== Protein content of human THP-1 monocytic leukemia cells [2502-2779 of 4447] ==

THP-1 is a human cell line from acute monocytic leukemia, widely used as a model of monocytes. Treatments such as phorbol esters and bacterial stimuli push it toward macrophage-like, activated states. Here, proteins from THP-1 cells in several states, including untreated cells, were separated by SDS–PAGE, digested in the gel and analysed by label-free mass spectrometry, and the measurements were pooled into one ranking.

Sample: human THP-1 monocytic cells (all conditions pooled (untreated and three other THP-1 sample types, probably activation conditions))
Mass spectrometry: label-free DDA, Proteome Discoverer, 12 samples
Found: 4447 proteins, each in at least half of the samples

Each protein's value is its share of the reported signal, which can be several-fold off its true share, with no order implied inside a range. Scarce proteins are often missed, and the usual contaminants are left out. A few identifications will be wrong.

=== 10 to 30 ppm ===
ABCF1 (ATP-binding cassette sub-family F member 1) [Q8NE71]; ACAD8 (Isobutyryl-CoA dehydrogenase, mitochondrial) [Q9UKU7]; ACP2 (Lysosomal acid phosphatase) [P11117]; ACTBL2 (Beta-actin-like protein 2) [Q562R1]; ACYP1 (Acylphosphatase-1) [P07311]; ACYP2 (Acylphosphatase-2) [P14621]; AGA (N(4)-(beta-N-acetylglucosaminyl)-L-asparaginase) [P20933]; AGPAT1 (1-acyl-sn-glycerol-3-phosphate acyltransferase alpha) [Q99943]; AGPAT2 (1-acyl-sn-glycerol-3-phosphate acyltransferase beta) [O15120]; AIDA (Axin interactor, dorsalization-associated protein) [Q96BJ3]; AK6 (Adenylate kinase isoenzyme 6) [Q9Y3D8]; ALDH3A2 (Aldehyde dehydrogenase family 3 member A2) [P51648]; ALDH4A1 (Delta-1-pyrroline-5-carboxylate dehydrogenase, mitochondrial) [P30038]; ALG1 (Chitobiosyldiphosphodolichol beta-mannosyltransferase) [Q9BT22]; AMPD2 (AMP deaminase 2) [Q01433]; ANKFY1 (Rabankyrin-5) [Q9P2R3]; AP1G2 (AP-1 complex subunit gamma-like 2) [O75843]; AP1S1 (AP-1 complex subunit sigma-1A) [P61966]; APOBEC3G (DNA dC->dU-editing enzyme APOBEC-3G) [Q9HC16]; ARHGAP26 (Rho GTPase-activating protein 26) [Q9UNA1]; ARHGAP30 (Rho GTPase-activating protein 30) [Q7Z6I6]; ARMC1 (Armadillo repeat-containing protein 1) [Q9NVT9]; ARMC9 (LisH domain-containing protein ARMC9) [Q7Z3E5]; ARMT1 (Damage-control phosphatase ARMT1) [Q9H993]; ASAP1 (Arf-GAP with SH3 domain, ANK repeat and PH domain-containing protein 1) [Q9ULH1]; ATAD2 (ATPase family AAA domain-containing protein 2) [Q6PL18]; ATG5 (Autophagy protein 5) [Q9H1Y0]; BCAP29 (B-cell receptor-associated protein 29) [Q9UHQ4]; BCAT2 (Branched-chain-amino-acid aminotransferase, mitochondrial) [O15382]; BCCIP (BRCA2 and CDKN1A-interacting protein) [Q9P287].
BCKDHA (2-oxoisovalerate dehydrogenase subunit alpha, mitochondrial) [P12694]; BCL2 (Apoptosis regulator Bcl-2) [P10415]; BDH1 (D-beta-hydroxybutyrate dehydrogenase, mitochondrial) [Q02338]; BRK1 (Protein BRICK1) [Q8WUW1]; BST2 (Bone marrow stromal antigen 2) [Q10589]; BYSL (Bystin) [Q13895]; CALU (Calumenin) [O43852]; CD2AP (CD2-associated protein) [Q9Y5K6]; CD33 (Myeloid cell surface antigen CD33) [P20138]; CDC16 (Cell division cycle protein 16 homolog) [Q13042]; CDKN2AIP (CDKN2A-interacting protein) [Q9NXV6]; CERS6 (Ceramide synthase 6) [Q6ZMG9]; CHCHD2 (Coiled-coil-helix-coiled-coil-helix domain-containing protein 2) [Q9Y6H1]; CHD4 (Chromodomain-helicase-DNA-binding protein 4) [Q14839]; CLCN7 (H(+)/Cl(-) exchange transporter 7) [P51798]; CLN6 (Ceroid-lipofuscinosis neuronal protein 6) [Q9NWW5]; CNBP (CCHC-type zinc finger nucleic acid binding protein) [P62633]; CNOT10 (CCR4-NOT transcription complex subunit 10) [Q9H9A5]; COMMD2 (COMM domain-containing protein 2) [Q86X83]; COMMD5 (COMM domain-containing protein 5) [Q9GZQ3]; COMMD9 (COMM domain-containing protein 9) [Q9P000]; COPG2 (Coatomer subunit gamma-2) [Q9UBF2]; COPS3 (COP9 signalosome complex subunit 3) [Q9UNS2]; COQ9 (Ubiquinone biosynthesis protein COQ9, mitochondrial) [O75208]; COX20 (Cytochrome c oxidase assembly protein COX20, mitochondrial) [Q5RI15]; CTNND1 (Catenin delta-1) [O60716]; CTR9 (RNA polymerase-associated protein CTR9 homolog) [Q6PD62]; CUL4B (Cullin-4B) [Q13620]; CXorf38 (Uncharacterized protein CXorf38) [Q8TB03]; CYP20A1 (Cytochrome P450 20A1) [Q6UW02].
DDAH2 (Putative hydrolase DDAH2) [O95865]; DDX50 (ATP-dependent RNA helicase DDX50) [Q9BQ39]; DDX56 (Probable ATP-dependent RNA helicase DDX56) [Q9NY93]; DGKZ (Diacylglycerol kinase zeta) [Q13574]; DHCR7 (7-dehydrocholesterol reductase) [Q9UBM7]; DHTKD1 (2-oxoadipate dehydrogenase complex component E1) [Q96HY7]; DNAJC10 (DnaJ homolog subfamily C member 10) [Q8IXB1]; DOCK11 (Dedicator of cytokinesis protein 11) [Q5JSL3]; DRG2 (Developmentally-regulated GTP-binding protein 2) [P55039]; DYNLT1 (Dynein light chain Tctex-type 1) [P63172]; ECM1 (Extracellular matrix protein 1) [Q16610]; EI24 (Etoposide-induced protein 2.4 homolog) [O14681]; EIF2B3 (Translation initiation factor eIF2B subunit gamma) [Q9NR50]; ELOVL1 (Very long chain fatty acid elongase 1) [Q9BW60]; EMC2 (ER membrane protein complex subunit 2) [Q15006]; EMP3 (Epithelial membrane protein 3) [P54852]; ENDOD1 (Endonuclease domain-containing 1 protein) [O94919]; EPDR1 (Mammalian ependymin-related protein 1) [Q9UM22]; ERBIN (Erbin) [Q96RT1]; ERG28 (Ergosterol biosynthetic protein 28 homolog) [Q9UKR5]; ERGIC2 (Endoplasmic reticulum-Golgi intermediate compartment protein 2) [Q96RQ1]; ERGIC3 (Endoplasmic reticulum-Golgi intermediate compartment protein 3) [Q9Y282]; ERI3 (ERI1 exoribonuclease 3) [O43414]; EXOC1 (Exocyst complex component 1) [Q9NV70]; EXOC4 (Exocyst complex component 4) [Q96A65]; EXOSC5 (Exosome complex component RRP46) [Q9NQT4]; EXOSC7 (Exosome complex component RRP42) [Q15024]; FAHD2A (Oxaloacetate tautomerase FAHD2A, mitochondrial) [Q96GK7]; FBP1 (Fructose-1,6-bisphosphatase 1) [P09467]; FGD3 (FYVE, RhoGEF and PH domain-containing protein 3) [Q5JSP0].
FLOT2 (Flotillin-2) [Q14254]; FOXRED1 (FAD-dependent oxidoreductase domain-containing protein 1) [Q96CU9]; FRG1 (Protein FRG1) [Q14331]; FRMD8 (FERM domain-containing protein 8) [Q9BZ67]; FUNDC2 (FUN14 domain-containing protein 2) [Q9BWH2]; FUT8 (Alpha-(1,6)-fucosyltransferase) [Q9BYC5]; FXR2 (RNA-binding protein FXR2) [P51116]; GADD45GIP1 (Large ribosomal subunit protein mL64) [Q8TAE8]; GALE (UDP-glucose 4-epimerase) [Q14376]; GATD1 (Glutamine amidotransferase-like class 1 domain-containing protein 1) [Q8NB37]; GCA (Grancalcin) [P28676]; GHDC (GH3 domain-containing protein) [Q8N2G8]; GHITM (Growth hormone-inducible transmembrane protein) [Q9H3K2]; GID8 (Glucose-induced degradation protein 8 homolog) [Q9NWU2]; GIGYF2 (GRB10-interacting GYF protein 2) [Q6Y7W6]; GLG1 (Golgi apparatus protein 1) [Q92896]; GNB4 (Guanine nucleotide-binding protein subunit beta-4) [Q9HAV0]; GNL1 (Guanine nucleotide-binding protein-like 1) [P36915]; GNPAT (Dihydroxyacetone phosphate acyltransferase) [O15228]; GOPC (Golgi-associated PDZ and coiled-coil motif-containing protein) [Q9HD26]; GOSR1 (Golgi SNAP receptor complex member 1) [O95249]; GPAA1 (GPI-anchor transamidase component GPAA1) [O43292]; GRN (Progranulin) [P28799]; GSTZ1 (Maleylacetoacetate isomerase) [O43708]; GTF3C3 (General transcription factor 3C polypeptide 3) [Q9Y5Q9]; H2AC4 (Histone H2A type 1-B/E) [P04908]; HACD3 (Very-long-chain (3R)-3-hydroxyacyl-CoA dehydratase 3) [Q9P035]; HCK (Tyrosine-protein kinase HCK) [P08631]; HDDC2 (5'-deoxynucleotidase HDDC2) [Q7Z4H3]; HDHD3 (Haloacid dehalogenase-like hydrolase domain-containing protein 3) [Q9BSH5].
HGSNAT (Heparan-alpha-glucosaminide N-acetyltransferase) [Q68CP4]; HINT3 (Adenosine 5'-monophosphoramidase HINT3) [Q9NQE9]; HOMER3 (Homer protein homolog 3) [Q9NSC5]; HS1BP3 (HCLS1-binding protein 3) [Q53T59]; HS2ST1 (Heparan sulfate 2-O-sulfotransferase 1) [Q7LGA3]; HTATSF1 (17S U2 SnRNP complex component HTATSF1) [O43719]; HTRA2 (Serine protease HTRA2, mitochondrial) [O43464]; IMPDH1 (Inosine-5'-monophosphate dehydrogenase 1) [P20839]; INTS10 (Integrator complex subunit 10) [Q9NVR2]; INTS5 (Integrator complex subunit 5) [Q6P9B9]; ISOC2 (Isochorismatase domain-containing protein 2) [Q96AB3]; JAGN1 (Protein jagunal homolog 1) [Q8N5M9]; KIAA0930 (Uncharacterized protein KIAA0930) [Q6ICG6]; KIF15 (Kinesin-like protein KIF15) [Q9NS87]; KIF2C (Kinesin-like protein KIF2C) [Q99661]; LARP4B (La-related protein 4B) [Q92615]; LIMA1 (LIM domain and actin-binding protein 1) [Q9UHB6]; LPP (Lipoma-preferred partner) [Q93052]; LSM12 (Protein LSM12) [Q3MHD2]; LZIC (Protein LZIC) [Q8WZA0]; MANBA (Beta-mannosidase) [O00462]; MCEMP1 (Mast cell-expressed membrane protein 1) [Q8IX19]; MCMBP (Mini-chromosome maintenance complex-binding protein) [Q9BTE3]; METTL3 (N(6)-adenosine-methyltransferase catalytic subunit METTL3) [Q86U44]; MIA2 (Melanoma inhibitory activity protein 2) [Q96PC5]; MMAB (Corrinoid adenosyltransferase MMAB) [Q96EY8]; MOB3A (MOB kinase activator 3A) [Q96BX8]; MON2 (Protein MON2 homolog) [Q7Z3U7]; MRC2 (C-type mannose receptor 2) [Q9UBG0]; MRPL21 (Large ribosomal subunit protein bL21m) [Q7Z2W9].
MRPL40 (Large ribosomal subunit protein mL40) [Q9NQ50]; MRPL48 (Large ribosomal subunit protein mL48) [Q96GC5]; MRPL53 (Large ribosomal subunit protein mL53) [Q96EL3]; MRPS10 (Small ribosomal subunit protein uS10m) [P82664]; MRRF (Ribosome-recycling factor, mitochondrial) [Q96E11]; MSTO1 (Protein misato homolog 1) [Q9BUK6]; MVD (Diphosphomevalonate decarboxylase) [P53602]; MYO1C (Unconventional myosin-Ic) [O00159]; NADSYN1 (Glutamine-dependent NAD(+) synthetase) [Q6IA69]; NCAPG (Condensin complex subunit 3) [Q9BPX3]; NCBP2 (Nuclear cap-binding protein subunit 2) [P52298]; NDUFB3 (NADH dehydrogenase [ubiquinone] 1 beta subcomplex subunit 3) [O43676]; NDUFB8 (NADH dehydrogenase [ubiquinone] 1 beta subcomplex subunit 8, mitochondrial) [O95169]; NELFB (Negative elongation factor B) [Q8WX92]; NEU1 (Sialidase-1) [Q99519]; NFU1 (NFU1 iron-sulfur cluster scaffold homolog, mitochondrial) [Q9UMS0]; NIP7 (60S ribosome subunit biogenesis protein NIP7 homolog) [Q9Y221]; NMRAL1 (NmrA-like family domain-containing protein 1) [Q9HBL8]; NOC3L (Nucleolar complex protein 3 homolog) [Q8WTT2]; NOC4L (Nucleolar complex protein 4 homolog) [Q9BVI4]; NOL6 (Nucleolar protein 6) [Q9H6R4]; NPTN (Neuroplastin) [Q9Y639]; NSA2 (Ribosome biogenesis protein NSA2 homolog) [O95478]; NT5C3A (Cytosolic 5'-nucleotidase 3A) [Q9H0P0]; NTMT1 (N-terminal Xaa-Pro-Lys N-methyltransferase 1) [Q9BV86]; NUDCD2 (NudC domain-containing protein 2) [Q8WVJ2]; NUP188 (Nucleoporin NUP188) [Q5SRE5]; NUP85 (Nuclear pore complex protein Nup85) [Q9BW27]; OASL (2'-5'-oligoadenylate synthase-like protein) [Q15646]; PACS1 (Phosphofurin acidic cluster sorting protein 1) [Q6VY07].
PCBP3 (Poly(rC)-binding protein 3) [P57721]; PCTP (Phosphatidylcholine transfer protein) [Q9UKL6]; PCYT2 (Ethanolamine-phosphate cytidylyltransferase) [Q99447]; PDHX (Pyruvate dehydrogenase protein X component, mitochondrial) [O00330]; PEAK3 (Protein PEAK3) [Q6ZS72]; PELP1 (Proline-, glutamic acid- and leucine-rich protein 1) [Q8IZL8]; PFAS (Phosphoribosylformylglycinamidine synthase) [O15067]; PHIP (PH-interacting protein) [Q8WWQ0]; PIP4K2A (Phosphatidylinositol 5-phosphate 4-kinase type-2 alpha) [P48426]; PLGRKT (Plasminogen receptor (KT)) [Q9HBL7]; PLP2 (Proteolipid protein 2) [Q04941]; PNKP (Bifunctional polynucleotide phosphatase/kinase) [Q96T60]; POLR1C (DNA-directed RNA polymerases I and III subunit RPAC1) [O15160]; POLR2H (DNA-directed RNA polymerases I, II, and III subunit RPABC3) [P52434]; PPIL3 (Peptidyl-prolyl cis-trans isomerase-like 3) [Q9H2H8]; PPIP5K2 (Inositol hexakisphosphate and diphosphoinositol-pentakisphosphate kinase 2) [O43314]; PPM1A (Protein phosphatase 1A) [P35813]; PPP2CA (Serine/threonine-protein phosphatase 2A catalytic subunit alpha isoform) [P67775]; PPWD1 (Peptidylprolyl isomerase domain and WD repeat-containing protein 1) [Q96BP3]; PREX1 (Phosphatidylinositol 3,4,5-trisphosphate-dependent Rac exchanger 1 protein) [Q8TCU6]; PSMD9 (26S proteasome non-ATPase regulatory subunit 9) [O00233]; PSMG2 (Proteasome assembly chaperone 2) [Q969U7]; PSPH (Phosphoserine phosphatase) [P78330]; PTRH2 (Peptidyl-tRNA hydrolase 2, mitochondrial) [Q9Y3E5]; PUM1 (Pumilio homolog 1) [Q14671]; RAB11FIP1 (Rab11 family-interacting protein 1) [Q6WKZ4]; RAB5A (Ras-related protein Rab-5A) [P20339]; RASSF5 (Ras association domain-containing protein 5) [Q8WWW0]; RDH11 (Retinol dehydrogenase 11) [Q8TC12]; RFTN1 (Raftlin) [Q14699].
RGS10 (Regulator of G-protein signaling 10) [O43665]; RING1 (E3 ubiquitin-protein ligase RING1) [Q06587]; RMND1 (Required for meiotic nuclear division protein 1 homolog) [Q9NWS8]; RNF31 (E3 ubiquitin-protein ligase RNF31) [Q96EP0]; RNF40 (E3 ubiquitin-protein ligase BRE1B) [O75150]; RNMT (mRNA cap guanine-N(7) methyltransferase) [O43148]; RPL26 (Large ribosomal subunit protein uL24) [P61254]; RRP1 (Ribosomal RNA processing protein 1 homolog A) [P56182]; SCO2 (Protein SCO2 homolog, mitochondrial) [O43819]; SDF2L1 (Stromal cell-derived factor 2-like protein 1) [Q9HCN8]; SEC24D (Protein transport protein Sec24D) [O94855]; SGTB (Small glutamine-rich tetratricopeptide repeat-containing protein beta) [Q96EQ0]; SHC1 (SHC-transforming protein 1) [P29353]; SHMT1 (Serine hydroxymethyltransferase, cytosolic) [P34896]; SHOC2 (Leucine-rich repeat protein SHOC-2) [Q9UQ13]; SIAE (Sialate O-acetylesterase) [Q9HAT2]; SIPA1 (Signal-induced proliferation-associated protein 1) [Q96FS4]; SIRPA (Tyrosine-protein phosphatase non-receptor type substrate 1) [P78324]; SKIC3 (Superkiller complex protein 3) [Q6PGP7]; SLC30A1 (Proton-coupled zinc antiporter SLC30A1) [Q9Y6M5]; SLTM (SAFB-like transcription modulator) [Q9NWH9]; SMPD4 (Sphingomyelin phosphodiesterase 4) [Q9NXE4]; SNX18 (Sorting nexin-18) [Q96RF0]; SP140L (Nuclear body protein SP140-like protein) [Q9H930]; SPC25 (Kinetochore protein Spc25) [Q9HBM1]; SSNA1 (Microtubule nucleation factor SSNA1) [O43805]; STRIP1 (Striatin-interacting protein 1) [Q5VSL9]; SUPT4H1 (Transcription elongation factor SPT4) [P63272]; TACC1 (Transforming acidic coiled-coil-containing protein 1) [O75410]; TANGO2 (Transport and Golgi organization protein 2 homolog) [Q6ICL3].
TBC1D5 (TBC1 domain family member 5) [Q92609]; TFB2M (Dimethyladenosine transferase 2, mitochondrial) [Q9H5Q4]; THEMIS2 (Protein THEMIS2) [Q5TEJ8]; TIMM8A (Mitochondrial import inner membrane translocase subunit Tim8 A) [O60220]; TLE4 (Transducin-like enhancer protein 4) [Q04727]; TMEM11 (Transmembrane protein 11, mitochondrial) [P17152]; TMEM165 (Putative divalent cation/proton antiporter TMEM165) [Q9HC07]; TMEM192 (Transmembrane protein 192) [Q8IY95]; TOR1A (Torsin-1A) [O14656]; TOR2A (Torsin-2A) [Q5JU69]; TPRKB (EKC/KEOPS complex subunit TPRKB) [Q9Y3C4]; TRMT1L (tRNA (guanine(27)-N(2))-dimethyltransferase) [Q7Z2T5]; TSC22D4 (TSC22 domain family protein 4) [Q9Y3Q8]; TSR1 (Pre-rRNA-processing protein TSR1 homolog) [Q2NL82]; TXLNA (Alpha-taxilin) [P40222]; TXN2 (Thioredoxin, mitochondrial) [Q99757]; TXNDC9 (Thioredoxin domain-containing protein 9) [O14530]; TYMS (Thymidylate synthase) [P04818]; UBA5 (Ubiquitin-like modifier-activating enzyme 5) [Q9GZZ9]; UBE2J1 (Ubiquitin-conjugating enzyme E2 J1) [Q9Y385]; UBE3C (Ubiquitin-protein ligase E3C) [Q15386]; UBXN7 (UBX domain-containing protein 7) [O94888]; UCK2 (Uridine-cytidine kinase 2) [Q9BZX2]; UHRF1 (E3 ubiquitin-protein ligase UHRF1) [Q96T88]; UPP1 (Uridine phosphorylase 1) [Q16831]; UQCC2 (Ubiquinol-cytochrome c reductase complex assembly factor 2) [Q9BRT2]; URM1 (Ubiquitin-related modifier 1) [Q9BTM9]; UTP4 (U3 small nucleolar RNA-associated protein 4 homolog) [Q969X6]; VLDLR (Very low-density lipoprotein receptor) [P98155]; VPS26C (Vacuolar protein sorting-associated protein 26C) [O14972].
VPS39 (Vam6/Vps39-like protein) [Q96JC1]; VPS51 (Vacuolar protein sorting-associated protein 51 homolog) [Q9UID3]; WDR11 (WD repeat-containing protein 11) [Q9BZH6]; WDR3 (WD repeat-containing protein 3) [Q9UNX4]; YIF1B (Protein YIF1B) [Q5BJH7]; YTHDF2 (YTH domain-containing family protein 2) [Q9Y5A9]; ZFR (Zinc finger RNA-binding protein) [Q96KR1]; ZMIZ1 (Zinc finger MIZ domain-containing protein 1) [Q9ULJ6].